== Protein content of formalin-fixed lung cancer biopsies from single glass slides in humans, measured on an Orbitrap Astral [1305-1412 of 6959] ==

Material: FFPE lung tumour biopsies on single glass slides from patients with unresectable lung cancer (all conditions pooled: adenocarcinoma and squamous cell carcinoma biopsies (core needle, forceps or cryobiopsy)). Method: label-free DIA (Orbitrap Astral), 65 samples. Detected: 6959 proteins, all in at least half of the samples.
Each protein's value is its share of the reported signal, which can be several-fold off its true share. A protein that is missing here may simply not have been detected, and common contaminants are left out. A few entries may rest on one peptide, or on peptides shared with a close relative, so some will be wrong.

{"gene_name": "PSMB10", "accession": "P40306", "name": "Proteasome subunit beta type-10", "amount (ppm)": 130, "found_in": "65/65"}
{"gene_name": "AAR2", "accession": "Q9Y312", "name": "Protein AAR2 homolog", "amount (ppm)": 130, "found_in": "54/65"}
{"gene_name": "PSIP1", "accession": "O75475", "name": "PC4 and SFRS1-interacting protein", "amount (ppm)": 130, "found_in": "65/65"}
{"gene_name": "NDUFS8", "accession": "O00217", "name": "NADH dehydrogenase [ubiquinone] iron-sulfur protein 8, mitochondrial", "amount (ppm)": 130, "found_in": "65/65"}
{"gene_name": "ICAM1", "accession": "P05362", "name": "Intercellular adhesion molecule 1", "amount (ppm)": 130, "found_in": "64/65"}
{"gene_name": "MFAP4", "accession": "P55083", "name": "Microfibril-associated glycoprotein 4", "amount (ppm)": 130, "found_in": "61/65"}
{"gene_name": "IGF2BP2", "accession": "Q9Y6M1", "name": "Insulin-like growth factor 2 mRNA-binding protein 2", "amount (ppm)": 130, "found_in": "64/65"}
{"gene_name": "ITIH4", "accession": "Q14624", "name": "Inter-alpha-trypsin inhibitor heavy chain H4", "amount (ppm)": 130, "found_in": "65/65"}
{"gene_name": "PDHB", "accession": "P11177", "name": "Pyruvate dehydrogenase E1 component subunit beta, mitochondrial", "amount (ppm)": 130, "found_in": "65/65"}
{"gene_name": "RCC2", "accession": "Q9P258", "name": "Protein RCC2", "amount (ppm)": 130, "found_in": "64/65"}
{"gene_name": "TOMM20", "accession": "Q15388", "name": "Mitochondrial import receptor subunit TOM20 homolog", "amount (ppm)": 130, "found_in": "65/65"}
{"gene_name": "PKP3", "accession": "Q9Y446", "name": "Plakophilin-3", "amount (ppm)": 130, "found_in": "63/65"}
{"gene_name": "CTSS", "accession": "P25774", "name": "Cathepsin S", "amount (ppm)": 120, "found_in": "64/65"}
{"gene_name": "TARS1", "accession": "P26639", "name": "Threonine--tRNA ligase 1, cytoplasmic", "amount (ppm)": 120, "found_in": "65/65"}
{"gene_name": "PGM1", "accession": "P36871", "name": "Phosphoglucomutase-1", "amount (ppm)": 120, "found_in": "65/65"}
{"gene_name": "UBE2K", "accession": "P61086", "name": "Ubiquitin-conjugating enzyme E2 K", "amount (ppm)": 120, "found_in": "65/65"}
{"gene_name": "DNAJC8", "accession": "O75937", "name": "DnaJ homolog subfamily C member 8", "amount (ppm)": 120, "found_in": "65/65"}
{"gene_name": "SNRPE", "accession": "P62304", "name": "Small nuclear ribonucleoprotein E", "amount (ppm)": 120, "found_in": "64/65"}
{"gene_name": "GET3", "accession": "O43681", "name": "ATPase GET3", "amount (ppm)": 120, "found_in": "65/65"}
{"gene_name": "RAB5B", "accession": "P61020", "name": "Ras-related protein Rab-5B", "amount (ppm)": 120, "found_in": "65/65"}
{"gene_name": "RAB18", "accession": "Q9NP72", "name": "Ras-related protein Rab-18", "amount (ppm)": 120, "found_in": "65/65"}
{"gene_name": "TMSB10", "accession": "P63313", "name": "Thymosin beta-10", "amount (ppm)": 120, "found_in": "64/65"}
{"gene_name": "THUMPD1", "accession": "Q9NXG2", "name": "THUMP domain-containing protein 1", "amount (ppm)": 120, "found_in": "65/65"}
{"gene_name": "LSM8", "accession": "O95777", "name": "U6 snRNA-associated Sm-like protein LSm8", "amount (ppm)": 120, "found_in": "65/65"}
{"gene_name": "TOMM5", "accession": "Q8N4H5", "name": "Mitochondrial import receptor subunit TOM5 homolog", "amount (ppm)": 120, "found_in": "63/65"}
{"gene_name": "RAC2", "accession": "P15153", "name": "Ras-related C3 botulinum toxin substrate 2", "amount (ppm)": 120, "found_in": "65/65"}
{"gene_name": "LIN7C", "accession": "Q9NUP9", "name": "Protein lin-7 homolog C", "amount (ppm)": 120, "found_in": "63/65"}
{"gene_name": "CSRP2", "accession": "Q16527", "name": "Cysteine and glycine-rich protein 2", "amount (ppm)": 120, "found_in": "64/65"}
{"gene_name": "COPZ1", "accession": "P61923", "name": "Coatomer subunit zeta-1", "amount (ppm)": 120, "found_in": "65/65"}
{"gene_name": "PPT1", "accession": "P50897", "name": "Palmitoyl-protein thioesterase 1", "amount (ppm)": 120, "found_in": "65/65"}
{"gene_name": "PCNA", "accession": "P12004", "name": "Proliferating cell nuclear antigen", "amount (ppm)": 120, "found_in": "63/65"}
{"gene_name": "NOP56", "accession": "O00567", "name": "Nucleolar protein 56", "amount (ppm)": 120, "found_in": "65/65"}
{"gene_name": "PURA", "accession": "Q00577", "name": "Transcriptional activator protein Pur-alpha", "amount (ppm)": 120, "found_in": "65/65"}
{"gene_name": "SNRPC", "accession": "P09234", "name": "U1 small nuclear ribonucleoprotein C", "amount (ppm)": 120, "found_in": "65/65"}
{"gene_name": "CCDC47", "accession": "Q96A33", "name": "PAT complex subunit CCDC47", "amount (ppm)": 120, "found_in": "64/65"}
{"gene_name": "SPARC", "accession": "P09486", "name": "SPARC", "amount (ppm)": 120, "found_in": "63/65"}
{"gene_name": "MOXD1", "accession": "Q6UVY6", "name": "DBH-like monooxygenase protein 1", "amount (ppm)": 120, "found_in": "63/65"}
{"gene_name": "ABCF1", "accession": "Q8NE71", "name": "ATP-binding cassette sub-family F member 1", "amount (ppm)": 120, "found_in": "65/65"}
{"gene_name": "PSMB5", "accession": "P28074", "name": "Proteasome subunit beta type-5", "amount (ppm)": 120, "found_in": "65/65"}
{"gene_name": "GNG10", "accession": "P50151", "name": "Guanine nucleotide-binding protein G(I)/G(S)/G(O) subunit gamma-10", "amount (ppm)": 120, "found_in": "63/65"}
{"gene_name": "HVCN1", "accession": "Q96D96", "name": "Voltage-gated hydrogen channel 1", "amount (ppm)": 120, "found_in": "65/65"}
{"gene_name": "HLA-DQB1", "accession": "P01920", "name": "HLA class II histocompatibility antigen, DQ beta 1 chain", "amount (ppm)": 120, "found_in": "64/65"}
{"gene_name": "ARFIP1", "accession": "P53367", "name": "Arfaptin-1", "amount (ppm)": 120, "found_in": "65/65"}
{"gene_name": "GSDMA", "accession": "Q96QA5", "name": "Gasdermin-A", "amount (ppm)": 120, "found_in": "65/65"}
{"gene_name": "UTP25", "accession": "Q68CQ4", "name": "U3 small nucleolar RNA-associated protein 25 homolog", "amount (ppm)": 120, "found_in": "62/65"}
{"gene_name": "SMC1A", "accession": "Q14683", "name": "Structural maintenance of chromosomes protein 1A", "amount (ppm)": 120, "found_in": "64/65"}
{"gene_name": "ALDH18A1", "accession": "P54886", "name": "Delta-1-pyrroline-5-carboxylate synthase", "amount (ppm)": 120, "found_in": "65/65"}
{"gene_name": "PFDN6", "accession": "O15212", "name": "Prefoldin subunit 6", "amount (ppm)": 120, "found_in": "65/65"}
{"gene_name": "MTCH2", "accession": "Q9Y6C9", "name": "Mitochondrial carrier homolog 2", "amount (ppm)": 120, "found_in": "65/65"}
{"gene_name": "HNRNPH2", "accession": "P55795", "name": "Heterogeneous nuclear ribonucleoprotein H2", "amount (ppm)": 120, "found_in": "65/65"}
{"gene_name": "TNS1", "accession": "Q9HBL0", "name": "Tensin-1", "amount (ppm)": 120, "found_in": "64/65"}
{"gene_name": "LAMC2", "accession": "Q13753", "name": "Laminin subunit gamma-2", "amount (ppm)": 120, "found_in": "65/65"}
{"gene_name": "ADD1", "accession": "P35611", "name": "Alpha-adducin", "amount (ppm)": 120, "found_in": "65/65"}
{"gene_name": "NSFL1C", "accession": "Q9UNZ2", "name": "NSFL1 cofactor p47", "amount (ppm)": 120, "found_in": "65/65"}
{"gene_name": "SLC44A2", "accession": "Q8IWA5", "name": "Choline transporter-like protein 2", "amount (ppm)": 120, "found_in": "65/65"}
{"gene_name": "CD47", "accession": "Q08722", "name": "Leukocyte surface antigen CD47", "amount (ppm)": 120, "found_in": "65/65"}
{"gene_name": "DCTN1", "accession": "Q14203", "name": "Dynactin subunit 1", "amount (ppm)": 120, "found_in": "65/65"}
{"gene_name": "PGAM5", "accession": "Q96HS1", "name": "Serine/threonine-protein phosphatase PGAM5, mitochondrial", "amount (ppm)": 120, "found_in": "65/65"}
{"gene_name": "PGLS", "accession": "O95336", "name": "6-phosphogluconolactonase", "amount (ppm)": 120, "found_in": "65/65"}
{"gene_name": "LNPK", "accession": "Q9C0E8", "name": "Endoplasmic reticulum junction formation protein lunapark", "amount (ppm)": 120, "found_in": "65/65"}
{"gene_name": "ERCC8", "accession": "Q13216", "name": "DNA excision repair protein ERCC-8", "amount (ppm)": 120, "found_in": "37/65"}
{"gene_name": "YKT6", "accession": "O15498", "name": "Synaptobrevin homolog YKT6", "amount (ppm)": 120, "found_in": "65/65"}
{"gene_name": "NAP1L4", "accession": "Q99733", "name": "Nucleosome assembly protein 1-like 4", "amount (ppm)": 120, "found_in": "65/65"}
{"gene_name": "THBS2", "accession": "P35442", "name": "Thrombospondin-2", "amount (ppm)": 120, "found_in": "63/65"}
{"gene_name": "USP5", "accession": "P45974", "name": "Ubiquitin carboxyl-terminal hydrolase 5", "amount (ppm)": 120, "found_in": "65/65"}
{"gene_name": "HEBP1", "accession": "Q9NRV9", "name": "Heme-binding protein 1", "amount (ppm)": 120, "found_in": "65/65"}
{"gene_name": "UFD1", "accession": "Q92890", "name": "Ubiquitin recognition factor in ER-associated degradation protein 1", "amount (ppm)": 120, "found_in": "65/65"}
{"gene_name": "ANKS6", "accession": "Q68DC2", "name": "Ankyrin repeat and SAM domain-containing protein 6", "amount (ppm)": 120, "found_in": "62/65"}
{"gene_name": "DPM1", "accession": "O60762", "name": "Dolichol-phosphate mannosyltransferase subunit 1", "amount (ppm)": 120, "found_in": "65/65"}
{"gene_name": "PMPCB", "accession": "O75439", "name": "Mitochondrial-processing peptidase subunit beta", "amount (ppm)": 120, "found_in": "63/65"}
{"gene_name": "ESYT2", "accession": "A0FGR8", "name": "Extended synaptotagmin-2", "amount (ppm)": 120, "found_in": "65/65"}
{"gene_name": "NAXE", "accession": "Q8NCW5", "name": "NAD(P)H-hydrate epimerase", "amount (ppm)": 120, "found_in": "65/65"}
{"gene_name": "NIPSNAP1", "accession": "Q9BPW8", "name": "Protein NipSnap homolog 1", "amount (ppm)": 120, "found_in": "65/65"}
{"gene_name": "LSM2", "accession": "Q9Y333", "name": "U6 snRNA-associated Sm-like protein LSm2", "amount (ppm)": 120, "found_in": "64/65"}
{"gene_name": "EIF3A", "accession": "Q14152", "name": "Eukaryotic translation initiation factor 3 subunit A", "amount (ppm)": 120, "found_in": "65/65"}
{"gene_name": "USO1", "accession": "O60763", "name": "General vesicular transport factor p115", "amount (ppm)": 120, "found_in": "65/65"}
{"gene_name": "FERMT2", "accession": "Q96AC1", "name": "Fermitin family homolog 2", "amount (ppm)": 120, "found_in": "64/65"}
{"gene_name": "CSK", "accession": "P41240", "name": "Tyrosine-protein kinase CSK", "amount (ppm)": 120, "found_in": "65/65"}
{"gene_name": "C1QA", "accession": "P02745", "name": "Complement C1q subcomponent subunit A", "amount (ppm)": 120, "found_in": "62/65"}
{"gene_name": "TSPAN3", "accession": "O60637", "name": "Tetraspanin-3", "amount (ppm)": 120, "found_in": "62/65"}
{"gene_name": "IFI30", "accession": "P13284", "name": "Gamma-interferon-inducible lysosomal thiol reductase", "amount (ppm)": 120, "found_in": "65/65"}
{"gene_name": "PRKAR2A", "accession": "P13861", "name": "cAMP-dependent protein kinase type II-alpha regulatory subunit", "amount (ppm)": 120, "found_in": "65/65"}
{"gene_name": "SEC24C", "accession": "P53992", "name": "Protein transport protein Sec24C", "amount (ppm)": 120, "found_in": "65/65"}
{"gene_name": "PTBP3", "accession": "O95758", "name": "Polypyrimidine tract-binding protein 3", "amount (ppm)": 120, "found_in": "65/65"}
{"gene_name": "CACYBP", "accession": "Q9HB71", "name": "Calcyclin-binding protein", "amount (ppm)": 120, "found_in": "65/65"}
{"gene_name": "NDUFS2", "accession": "O75306", "name": "NADH dehydrogenase [ubiquinone] iron-sulfur protein 2, mitochondrial", "amount (ppm)": 120, "found_in": "64/65"}
{"gene_name": "CBX5", "accession": "P45973", "name": "Chromobox protein homolog 5", "amount (ppm)": 120, "found_in": "64/65"}
{"gene_name": "UBL5", "accession": "Q9BZL1", "name": "Ubiquitin-like protein 5", "amount (ppm)": 120, "found_in": "63/65"}
{"gene_name": "CKB", "accession": "P12277", "name": "Creatine kinase B-type", "amount (ppm)": 120, "found_in": "65/65"}
{"gene_name": "COLGALT1", "accession": "Q8NBJ5", "name": "Procollagen galactosyltransferase 1", "amount (ppm)": 110, "found_in": "65/65"}
{"gene_name": "APEH", "accession": "P13798", "name": "Acylamino-acid-releasing enzyme", "amount (ppm)": 110, "found_in": "65/65"}
{"gene_name": "PTPN6", "accession": "P29350", "name": "Tyrosine-protein phosphatase non-receptor type 6", "amount (ppm)": 110, "found_in": "65/65"}
{"gene_name": "AP3B1", "accession": "O00203", "name": "AP-3 complex subunit beta-1", "amount (ppm)": 110, "found_in": "64/65"}
{"gene_name": "LCN2", "accession": "P80188", "name": "Neutrophil gelatinase-associated lipocalin", "amount (ppm)": 110, "found_in": "65/65"}
{"gene_name": "PEF1", "accession": "Q9UBV8", "name": "Peflin", "amount (ppm)": 110, "found_in": "65/65"}
{"gene_name": "TBCC", "accession": "Q15814", "name": "Tubulin-specific chaperone C", "amount (ppm)": 110, "found_in": "65/65"}
{"gene_name": "C5", "accession": "P01031", "name": "Complement C5", "amount (ppm)": 110, "found_in": "65/65"}
{"gene_name": "GPX1", "accession": "P07203", "name": "Glutathione peroxidase 1", "amount (ppm)": 110, "found_in": "65/65"}
{"gene_name": "CARS1", "accession": "P49589", "name": "Cysteine--tRNA ligase, cytoplasmic", "amount (ppm)": 110, "found_in": "65/65"}
{"gene_name": "ATP1A2", "accession": "P50993", "name": "Sodium/potassium-transporting ATPase subunit alpha-2", "amount (ppm)": 110, "found_in": "61/65"}
{"gene_name": "NDUFB1", "accession": "O75438", "name": "NADH dehydrogenase [ubiquinone] 1 beta subcomplex subunit 1", "amount (ppm)": 110, "found_in": "64/65"}
{"gene_name": "NDUFS6", "accession": "O75380", "name": "NADH dehydrogenase [ubiquinone] iron-sulfur protein 6, mitochondrial", "amount (ppm)": 110, "found_in": "64/65"}
{"gene_name": "RBM12", "accession": "Q9NTZ6", "name": "RNA-binding protein 12", "amount (ppm)": 110, "found_in": "65/65"}
{"gene_name": "OPA1", "accession": "O60313", "name": "Dynamin-like GTPase OPA1, mitochondrial", "amount (ppm)": 110, "found_in": "65/65"}
{"gene_name": "GP1BB", "accession": "P13224", "name": "Platelet glycoprotein Ib beta chain", "amount (ppm)": 110, "found_in": "56/65"}
{"gene_name": "MLKL", "accession": "Q8NB16", "name": "Mixed lineage kinase domain-like protein", "amount (ppm)": 110, "found_in": "58/65"}
{"gene_name": "SRP9", "accession": "P49458", "name": "Signal recognition particle 9 kDa protein", "amount (ppm)": 110, "found_in": "65/65"}
{"gene_name": "TFCP2", "accession": "Q12800", "name": "Alpha-globin transcription factor CP2", "amount (ppm)": 110, "found_in": "57/65"}